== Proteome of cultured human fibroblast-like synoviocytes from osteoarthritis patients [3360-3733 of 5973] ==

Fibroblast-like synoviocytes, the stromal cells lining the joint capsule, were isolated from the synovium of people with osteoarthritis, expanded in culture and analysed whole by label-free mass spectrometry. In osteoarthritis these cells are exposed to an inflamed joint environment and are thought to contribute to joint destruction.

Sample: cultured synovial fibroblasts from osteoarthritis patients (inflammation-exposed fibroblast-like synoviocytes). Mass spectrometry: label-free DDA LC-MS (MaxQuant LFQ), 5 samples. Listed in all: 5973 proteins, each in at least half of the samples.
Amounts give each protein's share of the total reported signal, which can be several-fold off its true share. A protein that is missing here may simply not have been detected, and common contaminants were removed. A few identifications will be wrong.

gene_name	protein	amount (ppm)
SLC16A2	Monocarboxylate transporter 8	14
SYNPO2	Synaptopodin-2	14
UBE2Q1	Ubiquitin-conjugating enzyme E2 Q1	14
COMMD6	COMM domain-containing protein 6	14
JAM3	Junctional adhesion molecule C	14
MRPL16	Large ribosomal subunit protein uL16m	14
CCZ1/CCZ1B	Vacuolar fusion protein CCZ1 homolog	14
TOP3B	DNA topoisomerase 3-beta-1	14
MRPL39	Large ribosomal subunit protein mL39	14
SLC27A4	Long-chain fatty acid transport protein 4	14
TMEM120A	Transmembrane protein 120A	14
ZNF512	Zinc finger protein 512	14
SDHC	Succinate dehydrogenase cytochrome b560 subunit, mitochondrial	14
EPHA2	Ephrin type-A receptor 2	14
SMU1	WD40 repeat-containing protein SMU1	14
ITCH	E3 ubiquitin-protein ligase Itchy homolog	14
PIK3R1	Phosphatidylinositol 3-kinase regulatory subunit alpha	14
PDCD11	Protein RRP5 homolog	14
MRPL3	Large ribosomal subunit protein uL3m	14
SF3A2	Splicing factor 3A subunit 2	14
CMC1	COX assembly mitochondrial protein homolog	14
AK6	Adenylate kinase isoenzyme 6	14
LPCAT3	Lysophospholipid acyltransferase 5	14
DCXR	L-xylulose reductase	14
SPECC1	Cytospin-B	14
NUP188	Nucleoporin NUP188	14
BORCS6	BLOC-1-related complex subunit 6	14
NUP54	Nucleoporin p54	14
HSPA13	Heat shock 70 kDa protein 13	14
BORCS5	BLOC-1-related complex subunit 5	14
SLC9A9	Sodium/hydrogen exchanger 9	14
NXF1	Nuclear RNA export factor 1	14
GRAMD2B	GRAM domain-containing protein 2B	14
DUSP23	Dual specificity protein phosphatase 23	14
SIL1	Nucleotide exchange factor SIL1	14
UBE3A	Ubiquitin-protein ligase E3A	14
RPS6KB1	Ribosomal protein S6 kinase beta-1	14
ACYP1	Acylphosphatase-1	14
REEP3	Receptor expression-enhancing protein 3	14
LPXN	Leupaxin	14
KCMF1	E3 ubiquitin-protein ligase KCMF1	14
MARCHF5	E3 ubiquitin-protein ligase MARCHF5	14
PTPN14	Tyrosine-protein phosphatase non-receptor type 14	14
MAGOHB	Protein mago nashi homolog 2	14
ANKHD1	Ankyrin repeat and KH domain-containing protein 1	14
EDC3	Enhancer of mRNA-decapping protein 3	14
CBX1	Chromobox protein homolog 1	14
DNASE2B	Deoxyribonuclease-2-beta	14
SDHAF2	Succinate dehydrogenase assembly factor 2, mitochondrial	14
CTNNBL1	Beta-catenin-like protein 1	14
SIRPA/SIRPB1	Tyrosine-protein phosphatase non-receptor type substrate 1	13
MRPL13	Large ribosomal subunit protein uL13m	13
SIGMAR1	Sigma non-opioid intracellular receptor 1	13
PGPEP1	Pyroglutamyl-peptidase 1	13
ZFYVE21	Zinc finger FYVE domain-containing protein 21	13
PWP1	Periodic tryptophan protein 1 homolog	13
ANKLE2	Ankyrin repeat and LEM domain-containing protein 2	13
DHRS1	Dehydrogenase/reductase SDR family member 1	13
ZC3H7A	Zinc finger CCCH domain-containing protein 7A	13
CDC42EP3	Cdc42 effector protein 3	13
KIF13B	Kinesin-like protein KIF13B	13
EMC7	Endoplasmic reticulum membrane protein complex subunit 7	13
RIPOR1	Rho family-interacting cell polarization regulator 1	13
NF1	Neurofibromin	13
SPG21	Maspardin	13
TMEM245	Transmembrane protein 245	13
MRRF	Ribosome-recycling factor, mitochondrial	13
CLNS1A	Methylosome subunit pICln	13
COL16A1	Collagen alpha-1(XVI) chain	13
DECR2	Peroxisomal 2,4-dienoyl-CoA reductase [(3E)-enoyl-CoA-producing]	13
TBC1D10A	TBC1 domain family member 10A	13
MIOS	GATOR2 complex protein MIOS	13
WDR77	Methylosome protein WDR77	13
PARD3B	Partitioning defective 3 homolog B	13
SLC12A9	Solute carrier family 12 member 9	13
TMEM87A	Transmembrane protein 87A	13
SUPT6H	Transcription elongation factor SPT6	13
PIGQ	Phosphatidylinositol glycan anchor biosynthesis class Q	13
PNKP	Bifunctional polynucleotide phosphatase/kinase	13
PSMG1	Proteasome assembly chaperone 1	13
SLC33A1	Acetyl-coenzyme A transporter 1	13
AIFM2	Ferroptosis suppressor protein 1	13
GFM2	Ribosome-releasing factor 2, mitochondrial	13
POSTN	Periostin	13
FBXL18	F-box/LRR-repeat protein 18	13
ARAF	Serine/threonine-protein kinase A-Raf	13
FAM120B	Constitutive coactivator of peroxisome proliferator-activated receptor gamma	13
OSCP1	Protein OSCP1	13
SMIM20	Small integral membrane protein 20	13
HPS6	BLOC-2 complex member HPS6	13
RPF2	Ribosome production factor 2 homolog	13
TACO1	Translational activator of cytochrome c oxidase 1	13
AFAP1	Actin filament-associated protein 1	13
NMT2	Glycylpeptide N-tetradecanoyltransferase 2	13
CC2D1B	Coiled-coil and C2 domain-containing protein 1B	13
MEST	Mesoderm-specific transcript homolog protein	13
NOC3L	Nucleolar complex protein 3 homolog	13
TOR1B	Torsin-1B	13
NF2	Merlin	13
TSR2	Pre-rRNA-processing protein TSR2 homolog	13
TMEM106B	Transmembrane protein 106B	13
EPN2	Epsin-2	13
PAM	Peptidyl-glycine alpha-amidating monooxygenase	13
CRNKL1	Crooked neck-like protein 1	13
DDHD2	Triacylglycerol hydrolase DDHD2	13
PHAX	Phosphorylated adapter RNA export protein	13
ATP2C1	Calcium-transporting ATPase type 2C member 1	13
ABI2	Abl interactor 2	13
KLHL6	Kelch-like protein 6	13
FIP1L1		13
KIAA1217	Sickle tail protein homolog	13
TTC27	Tetratricopeptide repeat protein 27	13
GNG2	Guanine nucleotide-binding protein G(I)/G(S)/G(O) subunit gamma-2	13
CALHM5	Calcium homeostasis modulator protein 5	13
MZT2B/MZT2A	Mitotic-spindle organizing protein 2B	13
SDF2L1	Stromal cell-derived factor 2-like protein 1	13
NDUFAB1	Acyl carrier protein, mitochondrial	13
FLAD1	FAD synthase	13
ARMH3	Armadillo-like helical domain-containing protein 3	13
AHR	Aryl hydrocarbon receptor	13
BNIP3L	BCL2/adenovirus E1B 19 kDa protein-interacting protein 3-like	13
ATG4B	Cysteine protease ATG4B	13
MRPS30	Large ribosomal subunit protein mL65	13
CIAO2B	Cytosolic iron-sulfur assembly component 2B	13
PDE4DIP	Myomegalin	13
MID1	E3 ubiquitin-protein ligase Midline-1	13
COG5	Conserved oligomeric Golgi complex subunit 5	13
GSTM4	Glutathione S-transferase Mu 4	13
COX17	Cytochrome c oxidase copper chaperone	13
IK	Protein Red	13
MRPL4	Large ribosomal subunit protein uL4m	13
SARM1	NAD(+) hydrolase SARM1	13
MARVELD1	MARVEL domain-containing protein 1	13
STK38	Serine/threonine-protein kinase 38	13
PHYHD1	Phytanoyl-CoA dioxygenase domain-containing protein 1	13
SMARCB1	SWI/SNF-related matrix-associated actin-dependent regulator of chromatin subfamily B member 1	13
TRAPPC11	Trafficking protein particle complex subunit 11	12
TEX2	Testis-expressed protein 2	12
MBD2	Methyl-CpG-binding domain protein 2	12
SLC2A5	Solute carrier family 2, facilitated glucose transporter member 5	12
SOD3	Extracellular superoxide dismutase [Cu-Zn]	12
BLOC1S3	Biogenesis of lysosome-related organelles complex 1 subunit 3	12
RTN2	Reticulon-2	12
AMDHD2	N-acetylglucosamine-6-phosphate deacetylase	12
SECISBP2L	Selenocysteine insertion sequence-binding protein 2-like	12
TBC1D23	TBC1 domain family member 23	12
SRA1	Steroid receptor RNA activator 1	12
IFT20	Intraflagellar transport protein 20 homolog	12
DPY19L1	Protein C-mannosyl-transferase DPY19L1	12
SAV1	Protein salvador homolog 1	12
MRPS16	Small ribosomal subunit protein bS16m	12
HTATIP2	Protein HTATIP2	12
FBXO7	F-box only protein 7	12
SLC35B2	Adenosine 3'-phospho 5'-phosphosulfate transporter 1	12
PTPRM	Receptor-type tyrosine-protein phosphatase mu	12
B3GLCT	Beta-1,3-glucosyltransferase	12
RPL36AL	Ribosomal protein eL42-like	12
DAPK3	Death-associated protein kinase 3	12
FRMD4B	FERM domain-containing protein 4B	12
DCP1A	mRNA-decapping enzyme 1A	12
MTMR1	Phosphatidylinositol-3-phosphate phosphatase MTMR1	12
NOC2L	Nucleolar complex protein 2 homolog	12
RWDD1	RWD domain-containing protein 1	12
B4GALT1	Beta-1,4-galactosyltransferase 1	12
NUDT9	ADP-ribose pyrophosphatase, mitochondrial	12
TMEM165	Putative divalent cation/proton antiporter TMEM165	12
ATP8B2	Phospholipid-transporting ATPase ID	12
CNOT3	CCR4-NOT transcription complex subunit 3	12
ARL8A	ADP-ribosylation factor-like protein 8A	12
TP53RK	EKC/KEOPS complex subunit TP53RK	12
PUM1	Pumilio homolog 1	12
CUX1	Protein CASP	12
TRMT6	tRNA (adenine(58)-N(1))-methyltransferase non-catalytic subunit TRM6	12
INTS7	Integrator complex subunit 7	12
WDR33	pre-mRNA 3' end processing protein WDR33	12
CRBN	Protein cereblon	12
SZRD1	SUZ RNA-binding domain-containing	12
LARP7	La-related protein 7	12
YIPF3	Protein YIPF3	12
LRCH3	DISP complex protein LRCH3	12
DDX51	ATP-dependent RNA helicase DDX51	12
MT-ATP6	ATP synthase F(0) complex subunit a	12
CLIC6	Chloride intracellular channel protein 6	12
CYP4X1	Cytochrome P450 4X1	12
FXR2	RNA-binding protein FXR2	12
CDKN2AIPNL	CDKN2AIP N-terminal-like protein	12
ELP1	Elongator complex protein 1	12
RNF14	E3 ubiquitin-protein ligase RNF14	12
WARS2	Tryptophan--tRNA ligase, mitochondrial	12
EARS2	Nondiscriminating glutamyl-tRNA synthetase EARS2, mitochondrial	12
MTFR1L	Mitochondrial fission regulator 1-like	12
MT-ND2	NADH-ubiquinone oxidoreductase chain 2	12
SELENOF	Selenoprotein F	12
SAMD9	Sterile alpha motif domain-containing protein 9	12
ANAPC5	Anaphase-promoting complex subunit 5	12
MVB12A	Multivesicular body subunit 12A	12
SNRPF	Small nuclear ribonucleoprotein F	12
ASAP2	Arf-GAP with SH3 domain, ANK repeat and PH domain-containing protein 2	12
CHD2	Chromodomain-helicase-DNA-binding protein 2	12
NDUFB3	NADH dehydrogenase [ubiquinone] 1 beta subcomplex subunit 3	12
CORO7	Coronin-7	12
PRKG1	cGMP-dependent protein kinase 1	12
CSNK1A1/CSNK1A1L	Casein kinase I isoform alpha	12
MRPL40	Large ribosomal subunit protein mL40	12
HSPA14	Heat shock 70 kDa protein 14	12
HGSNAT	Heparan-alpha-glucosaminide N-acetyltransferase	12
FMO1	Flavin-containing monooxygenase 1	12
NARS2	Asparaginyl-tRNA synthetase	12
AP1S1	AP-1 complex subunit sigma-1A	12
ZFP36L1	mRNA decay activator protein ZFP36L1	12
NUDT1	Oxidized purine nucleoside triphosphate hydrolase	12
SERINC1	Serine incorporator 1	12
RAF1	RAF proto-oncogene serine/threonine-protein kinase	12
VIPAS39	Spermatogenesis-defective protein 39 homolog	12
MRPS25	Small ribosomal subunit protein mS25	12
FOXK1	Forkhead box protein K1	12
MCEE	Methylmalonyl-CoA epimerase, mitochondrial	12
RRM1	Ribonucleoside-diphosphate reductase large subunit	12
TELO2	Telomere length regulation protein TEL2 homolog	12
RICTOR	Rapamycin-insensitive companion of mTOR	12
MELK	Maternal embryonic leucine zipper kinase	12
OTUD4	OTU domain-containing protein 4	12
CFAP20	Cilia- and flagella-associated protein 20	12
TAB1	TGF-beta-activated kinase 1 and MAP3K7-binding protein 1	12
PSD3	PH and SEC7 domain-containing protein 3	12
SPATA20	Spermatogenesis-associated protein 20	11
PRPF3	U4/U6 small nuclear ribonucleoprotein Prp3	11
RANBP6	Ran-binding protein 6	11
MTMR9	Myotubularin-related protein 9	11
CCDC9	Coiled-coil domain containing 9	11
MRPS10	Small ribosomal subunit protein uS10m	11
TMCO1	Calcium load-activated calcium channel	11
SUGP2	SURP and G-patch domain-containing protein 2	11
COG1	Conserved oligomeric Golgi complex subunit 1	11
SMNDC1	Survival of motor neuron-related-splicing factor 30	11
RNF13	E3 ubiquitin-protein ligase RNF13	11
SNRPG/SNRPGP15	Small nuclear ribonucleoprotein G	11
CIAO1	Probable cytosolic iron-sulfur protein assembly protein CIAO1	11
RND3	Rho-related GTP-binding protein RhoE	11
SLC39A10	Zinc transporter ZIP10	11
CHERP	Calcium homeostasis endoplasmic reticulum protein	11
CALCOCO2	Calcium-binding and coiled-coil domain-containing protein 2	11
NRM	Nurim	11
GATAD2A	Transcriptional repressor p66-alpha	11
GCDH	Glutaryl-CoA dehydrogenase, mitochondrial	11
DTNBP1	Dysbindin	11
UGCG	Ceramide glucosyltransferase	11
HTRA1	Serine protease HTRA1	11
PRKCD	Protein kinase C delta type	11
KIAA1671	Uncharacterized protein KIAA1671	11
ATG16L1	Autophagy-related protein 16-1	11
PTPRA	Receptor-type tyrosine-protein phosphatase alpha	11
METTL26	Methyltransferase-like 26	11
PHKB	Phosphorylase b kinase regulatory subunit beta	11
MRPL14	Large ribosomal subunit protein uL14m	11
SAFB2	Scaffold attachment factor B2	11
VPS37C	Vacuolar protein sorting-associated protein 37C	11
FBXL8	F-box/LRR-repeat protein 8	11
PPP2R5C	Serine/threonine-protein phosphatase 2A 56 kDa regulatory subunit gamma isoform	11
FAM91A1	Protein FAM91A1	11
CAPN5	Calpain-5	11
LTBP2	Latent-transforming growth factor beta-binding protein 2	11
RNF25	E3 ubiquitin-protein ligase RNF25	11
TRIM38	E3 ubiquitin-protein ligase TRIM38	11
CASP8	Caspase-8	11
TIA1	Cytotoxic granule associated RNA binding protein TIA1	11
EMC4	ER membrane protein complex subunit 4	11
KLC4	Kinesin light chain 4	11
EIF2AK4	eIF-2-alpha kinase GCN2	11
FRMD6	FERM domain-containing protein 6	11
NDUFAF7	Protein arginine methyltransferase NDUFAF7, mitochondrial	11
GALNT5	Polypeptide N-acetylgalactosaminyltransferase 5	11
LIMS2	LIM and senescent cell antigen-like-containing domain protein 2	11
ALG9	Alpha-1,2-mannosyltransferase ALG9	11
HMGB3	High mobility group protein B3	11
NTMT1	N-terminal Xaa-Pro-Lys N-methyltransferase 1	11
TRAM2	Translocating chain-associated membrane protein 2	11
NUF2	Kinetochore protein Nuf2	11
LYPLAL1	Lysophospholipase-like protein 1	11
ANK3	Ankyrin-3	11
STK4	Serine/threonine-protein kinase 4	11
MRGPRF	Mas-related G-protein coupled receptor member F	11
VPS37B	Vacuolar protein sorting-associated protein 37B	11
MTA1	Metastasis-associated protein MTA1	11
EXOSC6	Exosome complex component MTR3	11
CDKN2AIP	CDKN2A-interacting protein	11
NOP10	H/ACA ribonucleoprotein complex subunit 3	11
MRPL21	Large ribosomal subunit protein bL21m	11
EDEM3	ER degradation-enhancing alpha-mannosidase-like protein 3	11
RUFY3	Protein RUFY3	11
BRD4	Bromodomain-containing protein 4	11
DIP2A	Disco-interacting protein 2 homolog A	11
ITPR2	Inositol 1,4,5-trisphosphate-gated calcium channel ITPR2	11
EGLN1	Egl nine homolog 1	11
WDR81	WD repeat-containing protein 81	11
TMEM222	Transmembrane protein 222	11
ZFPL1	Zinc finger protein-like 1	11
ARFGEF3	Brefeldin A-inhibited guanine nucleotide-exchange protein 3	11
FADD	FAS-associated death domain protein	11
WLS	Protein wntless homolog	11
TRIM22	E3 ubiquitin-protein ligase TRIM22	11
PPP1R13L	RelA-associated inhibitor	11
ENPP4	Bis(5'-adenosyl)-triphosphatase ENPP4	11
STRN4	Striatin-4	11
SYDE1	Rho GTPase-activating protein SYDE1	11
DCAF7	DDB1- and CUL4-associated factor 7	11
THOC2	THO complex subunit 2	11
PDF	Peptide deformylase, mitochondrial	11
NDUFA11	NADH dehydrogenase [ubiquinone] 1 alpha subcomplex subunit 11	11
MRPS2	Small ribosomal subunit protein uS2m	11
RBM28	RNA-binding protein 28	11
GATAD2B	Transcriptional repressor p66-beta	11
MOCS3	Adenylyltransferase and sulfurtransferase MOCS3	11
MFN2	Mitofusin-2	11
LTBP3	Latent-transforming growth factor beta-binding protein 3	11
SEMA3C	Semaphorin-3C	11
FRMPD2	FERM and PDZ domain-containing protein 2	11
SETD3	Actin-histidine N-methyltransferase	11
RABL2B/RABL2A	Rab-like protein 2B	11
PDPK1/PDPK2P	3-phosphoinositide-dependent protein kinase 1	11
TMEM65	Transmembrane protein 65	11
CTBS	Di-N-acetylchitobiase	11
COL5A2	Collagen alpha-2(V) chain	11
NMI	N-myc-interactor	11
CARMIL1	F-actin-uncapping protein LRRC16A	10
WIPI2	WD repeat domain phosphoinositide-interacting protein 2	10
DNTTIP2	Deoxynucleotidyltransferase terminal-interacting protein 2	10
LSM1	U6 snRNA-associated Sm-like protein LSm1	10
RUFY2	RUN and FYVE domain-containing protein 2	10
SLC30A7	Zinc transporter 7	10
FNBP1	Formin-binding protein 1	10
TRAPPC4	Trafficking protein particle complex subunit 4	10
FRY	Protein furry homolog	10
ARHGAP22	Rho GTPase-activating protein 22	10
EXOG	Nuclease EXOG, mitochondrial	10
LMAN2L	VIP36-like protein	10
DSE	Dermatan-sulfate epimerase	10
RNASEH2B	Ribonuclease H2 subunit B	10
MKRN2	E3 ubiquitin-protein ligase makorin-2	10
USP25	Ubiquitin carboxyl-terminal hydrolase 25	10
ITGA2	Integrin alpha-2	10
UQCC2	Ubiquinol-cytochrome c reductase complex assembly factor 2	10
LAMA2	Laminin subunit alpha-2	10
ABCC4	ATP-binding cassette sub-family C member 4	10
CBS	Cystathionine beta-synthase	10
DDX54	ATP-dependent RNA helicase DDX54	10
PLA2G4A	Cytosolic phospholipase A2	10
RAPGEF6	Rap guanine nucleotide exchange factor 6	10
AQR	RNA helicase aquarius	10
INTS3	Integrator complex subunit 3	10
SEPTIN5	Septin-5	10
PRP4K	Serine/threonine-protein kinase PRP4 homolog	10
ANAPC1	Anaphase-promoting complex subunit 1	10
ARGLU1	Arginine and glutamate-rich protein 1	10
GOLGA7	Golgin subfamily A member 7	10
NFATC4	Nuclear factor of activated T-cells, cytoplasmic 4	10
CPSF2	Cleavage and polyadenylation specificity factor subunit 2	10
REEP4	Receptor expression-enhancing protein 4	10
SMAP1	Stromal membrane-associated protein 1	10
SAMD9L	Sterile alpha motif domain-containing protein 9-like	10
ITGA3	Integrin alpha-3	10
AP3M2	AP-3 complex subunit mu-2	10
TFE3	Transcription factor E3	10
TRMT5	tRNA (guanine(37)-N(1))-methyltransferase	10
UBE2G1	Ubiquitin-conjugating enzyme E2 G1	10
PPIF	Peptidyl-prolyl cis-trans isomerase F, mitochondrial	10
TMOD1	Tropomodulin-1	10
NR2C2AP	Nuclear receptor 2C2-associated protein	10
TRIM2	Tripartite motif-containing protein 2	10
TGFBR2	TGF-beta receptor type-2	10
CASP7	Caspase-7	10
UBAC2	Ubiquitin-associated domain-containing protein 2	10
SLC12A2	Solute carrier family 12 member 2	10
TSPAN3	Tetraspanin-3	10